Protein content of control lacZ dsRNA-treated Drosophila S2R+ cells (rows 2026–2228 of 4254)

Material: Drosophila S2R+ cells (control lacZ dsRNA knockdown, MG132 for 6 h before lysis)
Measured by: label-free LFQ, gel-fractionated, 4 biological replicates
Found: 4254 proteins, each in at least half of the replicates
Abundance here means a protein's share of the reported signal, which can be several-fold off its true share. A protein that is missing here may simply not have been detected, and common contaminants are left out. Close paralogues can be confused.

Gene name,Protein id,Description,Amount (ppm)
CG4619,Q7KTG0,"CG4619, isoform A",48
CG3430,Q9VM60,Mini-chromosome maintenance complex-binding protein,48
Grip84,Q9XYP7,Gamma-tubulin complex component 2 homolog,48
Ulp1,Q9VWK5,GH15225p,48
Noc3,Q9VI82,Nucleolar complex protein 3,48
Cdep,A0A0C4DHA1,"Chondrocyte-derived ezrin-like domain containing protein ortholog, isoform F",47
PDCD-5,Q9VUZ8,Programmed cell death 5,47
KdelR,O76767,ER lumen protein-retaining receptor,47
Chd1,Q7KU24,Chromodomain-helicase-DNA-binding protein 1,47
IleRS-m,Q9VUY4,isoleucine--tRNA ligase,47
Glycogenin,Q9W2J6,"Glycogenin, isoform B",47
Ankrd49,Q9V3Y0,Ankyrin repeat domain-containing protein 49,47
Det,Q9VEM2,Deterin,47
mino,Q8IMM7,"Minotaur, isoform B",47
CG7970,Q9W0B2,"CG7970, isoform A",47
Etl1,Q9VL72,SWI/SNF-related matrix-associated actin-dependent regulator of chromatin subfamily A containing DEAD/H box 1 homolog,47
SIDL,Q9VFB7,Trafficking protein particle complex subunit 10,47
Cyp12c1,Q9VVR9,"Probable cytochrome P450 12c1, mitochondrial",47
phr,A1Z757,"Photorepair, isoform B",47
DCTN4-p62,Q7K130,"Dynactin 4, p62 subunit",46
cos,O16844,Kinesin-like protein costa,46
Git,Q95RG8,ARF GTPase-activating protein Git,46
EndoG,Q7JXB9,Endonuclease G,46
Dmel\CG10286,Q9VI15,GH12023p,46
Dmel\CG8132,Q9VHE4,omega-amidase,46
Atg4a,M9PBM3,"Autophagy-related 4a, isoform B",46
Cog4,Q95TN4,Conserved oligomeric Golgi complex subunit 4,46
CG6316,Q8SZY9,LD47413p,46
CG4159,Q9VDK6,tRNA pseudouridine synthase,46
Secp43,Q8SXG7,tRNA selenocysteine-associated protein 1,46
Snap29,Q9W1I8,LD03592p,46
CG4729,Q9VV51,"CG4729, isoform A",45
CG10418,Q9VTW6,U6 snRNA-associated Sm-like protein LSm2,45
prod,Q7JNE1,Non-histone chromosomal protein Prod,45
Parp,P35875,Poly [ADP-ribose] polymerase,45
cg9346,Q9W2N6,U2 snRNP-associated SURP motif-containing protein,45
twr,O97066,Signal peptidase complex catalytic subunit SEC11,45
unc-104,A1ZAJ2,Kinesin-like protein unc-104,45
Nup54,Q9V6B9,Probable nucleoporin Nup54,45
MESK2,Q8T0V2,GH02495p,45
EMC3,Q9VKR0,ER membrane protein complex 3,45
Strump,Q9VUY8,WASH complex subunit homolog 5,45
Wnk,M9PGC5,Serine/threonine-protein kinase Wnk,45
Atg18a,M9PEY7,"Autophagy-related 18a, isoform D",45
Gcn2,Q9V9X8,non-specific serine/threonine protein kinase,45
Dmel\CG7139,Q9XZ11,Smr domain-containing protein,45
Rcd1,Q8T076,LD22513p,45
CG8677,Q9VID9,"CG8677, isoform B",45
CG17493,M9PGG8,"Uncharacterized protein, isoform B",44
CanA-14F,Q9VXF1,Serine/threonine-protein phosphatase 2B catalytic subunit 3,44
ssx,Q8IH14,Protein sex-lethal,44
Bre1,Q9VRP9,E3 ubiquitin-protein ligase Bre1,44
Ciao1,Q7K1Y4,Probable cytosolic iron-sulfur protein assembly protein Ciao1,44
CG8135,Q8MRQ4,LMBR1 domain-containing protein 2 homolog,44
Nle,Q9VPR4,Protein Notchless,44
Dmel\CG9986,Q9VAU6,LD27564p,44
CG14696,Q9VGU7,Arrestin C-terminal-like domain-containing protein,44
asf1,Q9V464,Histone chaperone asf1,44
Cpsf73,Q9VE51,Cleavage and polyadenylation specificity factor 73,44
AIMP1,A1Z7K8,AaRS-interacting multifunctional protein 1,44
Pfrx,X2JED9,"6-phosphofructo-2-kinase, isoform N",44
Lac,Q24372,Lachesin,44
COQ7,Q9W3W4,"5-demethoxyubiquinone hydroxylase, mitochondrial",44
Src42A,Q9V9J3,Tyrosine-protein kinase Src42A,44
CG32441,Q8IPT1,ER membrane protein complex subunit 10,44
Sgt1,Q9VHT3,CG9617 protein,44
san,Q9NHD5,Probable N-acetyltransferase san,44
CG14043,Q9VMX1,KIF-binding protein,44
CG3558,Q9VQK0,FHIP family protein CG3558,44
rdog,Q961D3,LD17001p,43
mRpL3,Q9VXQ0,Mitochondrial ribosomal protein L3,43
CG3652,Q9VQZ0,Protein YIPF,43
Eip63E,Q7KM08,"Ecdysone-induced protein 63E, isoform F",43
POLDIP2,Q9VNC0,GH11824p,43
Poc1,Q9VU65,POC1 centriolar protein homolog,43
CG12024,Q8IRG7,"Uncharacterized protein, isoform B",43
mats,Q95RA8,MOB kinase activator-like 1,43
stnB,Q24212,Protein stoned-B,43
Ski6,Q9VK19,FI07225p,43
Aprt,P12426,Adenine phosphoribosyltransferase,43
PP2C,Q9VR62,GM14138p,43
Cog6,Q9V564,Conserved oligomeric Golgi complex subunit 6,43
vnc,Q9VT75,N-terminal amino-acid N(alpha)-acetyltransferase NatA,43
His1,P02255,Histone H1,43
Rab14,O18336,Ras-related protein Rab-14,43
PolA2,Q9VB62,DNA polymerase alpha subunit B,43
CG8841,Q0E9B5,"CG8841, isoform A",43
Dmel\CG10877,Q9VDL4,LP04613p,43
Sqor,Q9VZF6,"Sulfide:quinone oxidoreductase, mitochondrial",43
clt,Q9W2F4,Cricklet,43
Acbp8,Q9VWD5,LD35087p,42
Tango9,Q9VGF5,LP09696p,42
CG8108,Q9VT61,"CG8108, isoform A",42
Rbf,Q24472,Retinoblastoma family protein,42
Sting,A0A0B4LFY9,Stimulator of interferon genes protein homolog,42
PheRS-m,O16129,"Probable phenylalanine--tRNA ligase, mitochondrial",42
Snx27,Q9W486,LD13361p,42
Wdr82,Q9VLN1,WD repeat-containing protein 82,42
Nup37,Q9VBU8,Nucleoporin Nup37,42
CG43783,M9PEU6,"Uncharacterized protein, isoform F",42
scat,Q9VLC0,Vacuolar protein sorting-associated protein 54,42
Npc1a,X2J9B0,"Niemann-Pick type C-1a, isoform E",42
dgt3,Q9W2P0,Augmin complex subunit dgt3,42
Syx1A,Q24547,Syntaxin-1A,42
trc,Q9NBK5,Serine/threonine-protein kinase tricornered,42
CG13886,Q9W0M6,LD06737p1,41
CG3735,Q9W1G1,"CG3735, isoform A",41
CaMKII,Q00168,Calcium/calmodulin-dependent protein kinase type II alpha chain,41
simj,Q960V1,LD33361p,41
i207,Q9W550,FI20216p1,41
l(3)07882,Q9VEJ2,Nucleolar protein 14 homolog,41
Gem3,Q9V3C4,RNA helicase,41
mbc,A0A0B4K7Q6,"Myoblast city, isoform B",41
CG1814-RB,Q7K3S2,"CG1814, isoform B",41
Prx5-RA,Q9VEC8,"CG7215, isoform A",41
Synd,A0A0B4KH28,"Syndapin, isoform C",41
dgt5,Q7K4B4,Augmin complex subunit dgt5,41
Pde11,Q9VJ79,"Dual 3',5'-cyclic-AMP and -GMP phosphodiesterase 11",41
CoRest,Q59E36,REST corepressor,41
Chmp1,Q95SH2,"Charged multivesicular body protein 1, isoform A",41
Tcs1,Q8SYJ9,Threonylcarbamoyl-AMP synthase,41
Snr1,Q24090,GH08712p,41
CG8498,Q9VLS4,"CG8498, isoform A",41
Iml1,Q9W0E3,GATOR complex protein Iml1,40
primo-1,P82890,Low molecular weight phosphotyrosine protein phosphatase 1,40
Arc2,Q7JV70,Activity-regulated cytoskeleton associated protein 2,40
SamDC,P91931,S-adenosylmethionine decarboxylase proenzyme,40
Alg1,Q9VEE9,"ALG1, chitobiosyldiphosphodolichol beta-mannosyltransferase",40
lace,Q9V3F2,serine C-palmitoyltransferase,40
Dmel\CG1265,Q9VZF3,Solute carrier family 66 member 3,40
BcDNA:RH17411,Q7JRC0,GEO09647p1,40
IntS2,Q9VX31,Integrator complex subunit 2,40
Dcr-1,Q9VCU9,Endoribonuclease Dcr-1,40
fs(1)N,O46307,EG:8D8.4 protein,40
mib1,Q9VUX2,E3 ubiquitin-protein ligase mind-bomb,40
CkIIbeta,P08182,Casein kinase II subunit beta,40
Atg16,Q86BR6,"Autophagy-related 16, isoform C",40
SPARC,O97365,BM-40,40
Nubp1,Q9VJI9,Cytosolic Fe-S cluster assembly factor Nubp1 homolog,40
GstD5,Q9VG95,Glutathione S-transferase D5,40
Mbs,M9NFF6,"Myosin binding subunit, isoform M",40
nsl1,Q0KI68,"Non-specific lethal 1, isoform F",40
Pop2,Q8I0I5,"Pop2, isoform B",40
Nab2,Q9V3H9,Zinc finger CCCH domain-containing protein 14,40
Dmel\CG15445,Q9VRF3,LD38858p,40
DENR,Q9VX98,Density-regulated protein homolog,40
ClC-b,Q7JZ25,Chloride channel protein,40
cyri,Q7K1H0,GH09096p,40
Ack,Q9VZI2,Activated Cdc42 kinase Ack,40
Taf2,Q24325,Transcription initiation factor TFIID subunit 2,40
Uba3,Q9V6U8,Nedd8-activating enzyme E1 catalytic subunit,39
Art3,Q8INE8,"Arginine methyltransferase 3, isoform B",39
Trmt61,Q9VBH7,tRNA (adenine(58)-N(1))-methyltransferase catalytic subunit TRMT61A,39
Usp16-45,Q9W4C3,Ubiquitin carboxyl-terminal hydrolase 16/45,39
CBP,Q7KVU4,"Sarcoplasmic calcium-binding protein, isoform B",39
mEFG1,Q9VM33,"Elongation factor G, mitochondrial",39
TM9SF2,Q9VIK1,Transmembrane 9 superfamily member,39
CG14261,Q8IMP2,LD28220p,39
CG1673,Q9VYD5,Branched-chain-amino-acid aminotransferase,39
Mal-B2,Q8IPA2,alpha-glucosidase,39
CG10057,Q9VBX4,LD36051p,39
Dmel\CG12945,Q9VH65,FI11941p,39
Dmel\CG16989,Q9W5D3,HEAT repeat-containing protein 6,39
qkr58E-3,O44434,QKR58E-3,39
CG5793,Q9VDE2,"CG5793, isoform B",39
152078_at,Q9VMC6,glutaryl-CoA dehydrogenase (ETF),39
Tom40,Q9U4L6,Mitochondrial import receptor subunit TOM40 homolog 1,39
Dpck,Q9VI57,Dephospho-CoA kinase,39
EMC4,Q9VNQ3,ER membrane protein complex subunit 4,39
l(2)tid,Q27237,"DnaJ homolog l(2)tid, mitochondrial",39
CG9776,Q9V468,Zinc finger matrin-type protein CG9776,39
CG1785,Q9W3C2,Ribosome biogenesis protein NOP53,39
MED30,Q9W0P3,Mediator of RNA polymerase II transcription subunit 30,39
Rcd-1,M9PF85,"Required for cell differentiation 1 ortholog, isoform C",39
CG3511,Q960Q8,"CG3511, isoform A",39
CG7656-RA,Q8IQM5,"CG7656, isoform A",39
CG6000,Q9VCD9,"CG6000, isoform C",39
Atg7,A1ZBA9,"Autophagy-related 7, isoform B",39
PRL-1,O61722,PRL-1 phosphatase,39
CDC40,Q9VD52,Pre-mRNA-processing factor 17,39
CG30392,Q8MLW4,"Uncharacterized protein, isoform A",39
BoYb,Q9VNP5,Putative ATP-dependent RNA helicase BoYb,38
Dmel\CG7728,Q9VVC9,LD38375p,38
Dmel\CG16953,Q9VDK9,GH12359p,38
Pp1alpha-96A,P48461,Serine/threonine-protein phosphatase alpha-1 isoform,38
AP-1sigma-RA,B8A403,"Adaptor protein complex 1, sigma subunit, isoform B",38
Rrp46,Q9VGZ2,FI06805p,38
CG9175-RA,Q9VMH4,"CG9175, isoform A",38
Atat,Q9VSY4,Alpha-tubulin N-acetyltransferase 1,38
Sec6,Q9V8K2,Exocyst complex component 3,38
cg5800,Q9VX34,ATP-dependent RNA helicase,38
Brd7-9,Q9VLX2,Bromodomain containing 7/9,38
CG8368,Q9VRX7,"CG8368, isoform A",38
skd,Q7KTX8,Mediator of RNA polymerase II transcription subunit 13,38
dnk,Q9XZT6,Deoxynucleoside kinase,38
CG7006,Q9VC28,60S ribosome subunit biogenesis protein NIP7 homolog,38
ND-49,Q9V4E0,Complex I-49kD,38
Surf4,O18405,Surfeit locus protein 4 homolog,38
CG6729,Q9VKQ6,Nonsense-mediated mRNA decay factor SMG8,37
CG1275,Q7KV99,"CG1275, isoform D",37
tefu,Q5EAK6,Serine/threonine-protein kinase ATM,37
BcDNA:RE12890,Q8MZ22,RE12890p,37
Trs23,Q9VLI9,Trafficking protein particle complex subunit,37